# TPM2 (Tropomyosin-2) in Saccharomyces cerevisiae

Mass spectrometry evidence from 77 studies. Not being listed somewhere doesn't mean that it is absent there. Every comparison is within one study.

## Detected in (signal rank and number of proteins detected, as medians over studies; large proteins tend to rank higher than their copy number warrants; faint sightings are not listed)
  colonies  rank 190 of 2500 (1 study)
  meiotic cells  rank 390 of 2600 (1 study)
  cultured cells  rank 660 of 3300 (69 studies, middle half 480 to 940)

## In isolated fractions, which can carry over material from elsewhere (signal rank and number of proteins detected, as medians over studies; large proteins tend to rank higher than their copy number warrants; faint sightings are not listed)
  cultured cells, soluble fraction  rank 520 of 2700 (1 study)
  cultured cells, cytosol  rank 560 of 2600 (1 study)

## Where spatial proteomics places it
  cytosol  yeast cells

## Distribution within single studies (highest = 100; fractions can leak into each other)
  fractions of cultured cells: whole 100, crude membranes 8, carbonate-washed membranes 7, ER membranes, Rtn1 immunoisolation 5
  fractions of cultured cells: 50 kDa filter retentate 100, 100 kDa filter retentate 75, 30 kDa filter retentate 34
  fractions of cultured cells: cytosol 100, 3,000 g pellet 31, 1,000 g pellet 25, 12,000 g pellet 23, down to 78,000 g pellet 2

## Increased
  nitrogen limitation (C/N 30) vs carbon limitation — Saccharomyces cerevisiae chemostat cultures at dilution rate 0.2 per hour — 3.9-fold (n=2)
  NatB catalytic subunit (naa20) knockout vs wild type, both in synthetic complete medium at 30 °C — BY4741 yeast cells — 1.6-fold (n=4)
  42 °C for 60 min vs 25 °C, Hsf1-depleted Msn2/4-deleted cells — Saccharomyces cerevisiae cells — 2.1-fold (n=3)
  37 °C for 60 min vs 25 °C, Hsf1-depleted Msn2/4-deleted cells — Saccharomyces cerevisiae cells — 1.9-fold (n=3)
  Hsf1 depletion with Msn2/Msn4 deletion vs wild type, at 42 °C for 60 min — Saccharomyces cerevisiae cells — 1.6-fold (n=3)
  UPF3 deletion vs wild type — Saccharomyces cerevisiae cells — 1.8-fold (n=4)
  desiccated and rehydrated soluble fraction vs total lysate — clarified lysate of Saccharomyces cerevisiae BY4742 cells from log-phase culture — 3.1-fold (n=3)
  prior heat shock vs no heat shock, 1 h glucose starvation — haploid Saccharomyces cerevisiae cells grown in SCD medium — 2.1-fold (n=4)
  prior heat shock vs no heat shock, 20 h glucose starvation — haploid Saccharomyces cerevisiae cells grown in SCD medium — 2-fold (n=4)

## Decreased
  Zeocin vs untreated, in wild-type cells — chromatin fraction of alpha-factor G1-arrested Saccharomyces cerevisiae cells — 2.3-fold (n=3)

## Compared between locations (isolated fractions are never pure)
  Elo3-isolated ER membranes vs whole cell lysate — Saccharomyces cerevisiae cells expressing Elo3 bait grown in SCD complete medium — 2.4-fold lower (n=3)

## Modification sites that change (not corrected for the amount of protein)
  S157 phosphorylation (P40414): 8 days of starvation vs exponential growth, both untreated — Saccharomyces cerevisiae cells grown in SD medium — quantified only in day 8 untreated (n=3)
  S157 phosphorylation (P40414): starvation vs exponential growth — Saccharomyces cerevisiae BY4741 cells — 2-fold higher (n=2)
  S45 phosphorylation (P40414): 8 days of starvation vs exponential growth, both untreated — Saccharomyces cerevisiae cells grown in SD medium — 2-fold higher (n=3)
  S74 phosphorylation (P40414): rim15 deletion vs wild type, both treated with rapamycin for 1 h — Saccharomyces cerevisiae cells grown in synthetic dextrose complete medium — 5.2-fold higher (n=3)
  S74 phosphorylation (P40414): nitrogen starvation vs exponential growth, wild type — Saccharomyces cerevisiae wild-type cells grown in synthetic dextrose complete medium — 4.4-fold higher (n=6)